# Aedes aegypti AAEL010901-PA (AaeL_AAEL010901)

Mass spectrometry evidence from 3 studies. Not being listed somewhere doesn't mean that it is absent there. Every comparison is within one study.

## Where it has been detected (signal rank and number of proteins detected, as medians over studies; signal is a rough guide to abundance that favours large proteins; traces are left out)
- Aag-2 cells (Aedes aegypti with Chikungunya virus) | #360 of 1300 (1 study)
- Aag-2 cells | #390 of 1400 (1 study)
- midgut | #600 of 2900 (1 study)
- larva | #420 of 860 (1 study)